# Homo sapiens RNFT2 – E3 ubiquitin-protein ligase RNFT2

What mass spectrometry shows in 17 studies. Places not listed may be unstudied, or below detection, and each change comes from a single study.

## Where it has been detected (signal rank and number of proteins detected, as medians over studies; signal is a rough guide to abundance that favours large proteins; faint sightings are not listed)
* 2-cell embryo — #2500 of 6100 (1 study)
* Ewing sarcoma cells — #4400 of 7300 (1 study)
* SH-SY5Y cells — #5000 of 8400 (1 study)
* iPSC-derived dopaminergic neurons — #5400 of 8800 (1 study)
* induced neurons — #5300 of 7600 (1 study)
* iPSC-derived neural cells — #5800 of 8300 (1 study)

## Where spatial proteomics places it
* Golgi apparatus — iNeurons

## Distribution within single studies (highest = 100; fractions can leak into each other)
* fractions of MDA-MB-231 cells: small extracellular vesicles 100, blebbisomes 47, motile vesicles 37, large extracellular vesicles 35

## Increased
* day 2 vs day 0 of neuronal differentiation [H9 human embryonic stem cells differentiating into induced neurons by NGN2 induction]: 1.4-fold (n=2)
* day 4 vs day 0 of neuronal differentiation [H9 human embryonic stem cells differentiating into induced neurons by NGN2 induction]: 1.8-fold (n=2)
* day 6 vs day 0 of neuronal differentiation [H9 human embryonic stem cells differentiating into induced neurons by NGN2 induction]: 2.2-fold (n=2)
* day 8 vs day 0 of neuronal differentiation [H9 human embryonic stem cells differentiating into induced neurons by NGN2 induction]: 2.3-fold (n=2); this study has 2 more such comparisons
* ATG12 knockout vs wild type [human H9 embryonic stem cell-derived induced neurons at day 20 of differentiation]: 1.4-fold (n=4)
* day 7 of neuronal induction vs undifferentiated iPSCs [human iPSC-derived cells carrying doxycycline-inducible NGN2, cultured feeder-free]: 2.9-fold (n=3)
* day 14 of neuronal induction vs undifferentiated iPSCs [human iPSC-derived cells carrying doxycycline-inducible NGN2, cultured feeder-free]: 2.6-fold (n=3)

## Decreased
* serum starvation (0.01% FBS, 1 day) vs complete medium [proliferative early-passage human IMR90 lung fibroblasts]: 2-fold (n=3)
* replicative senescent vs proliferative cells [human IMR90 lung fibroblasts]: 1.6-fold (n=4)
* replicative senescence vs proliferative [human IMR90 lung fibroblasts]: 1.6-fold (n=4)
* replicative senescence vs proliferative, both treated with 8 uM Bortezomib for 4 h [human IMR90 lung fibroblasts]: 1.6-fold (n=4)
* erdafitinib-resistant vs parental [human JMSU1 bladder cancer cells]: 1.9-fold (n=3)
* 500 nM brequinar (7 days) vs DMSO [human PaTu-8902 pancreatic cancer cells]: 1.4-fold (n=3)
* 5 uM brequinar (7 days) vs DMSO [human PaTu-8902 pancreatic cancer cells]: 2.4-fold (n=3)
* ZNF217 knockout vs wild type [human RC-K8 lymphoma cell clones]: 2.3-fold (n=4)

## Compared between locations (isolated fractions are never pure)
* MoVes vs small EVs [extracellular vesicles from human MDA-MB-231 breast cancer cells]: 2.3-fold lower (n=3)

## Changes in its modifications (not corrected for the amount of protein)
* S125 phosphorylation (Q96EX2): cisplatin for 24 h vs untreated, V5-CT45 cells [human OVCAR5 ovarian cancer cells]: 3.9-fold lower (n=4)
* S125 phosphorylation (Q96EX2): DYRK1B-SFB overexpression (doxycycline, 36 h) vs DYRK1B control line [human RPE1 epithelial cells]: 4.3-fold higher (n=2)
* S125 phosphorylation (Q96EX2): DYRK1A(WT)-SFB overexpression vs parental [human RPE-1 retinal pigment epithelial cells]: 1.6-fold lower (n=4)
* S125 phosphorylation (Q96EX2): kinase-dead DYRK1A(K188R)-SFB vs wild-type DYRK1A-SFB overexpression [human RPE-1 retinal pigment epithelial cells]: 1.6-fold higher (n=4)
* S39 phosphorylation (Q96EX2): 10% serum (10 min) vs untreated [human BT-474 cells]: 7.3-fold lower (n=4)
* S39 phosphorylation (Q96EX2): 10% serum (10 min) vs untreated [human DLD-1 cells]: 3.2-fold lower (n=4)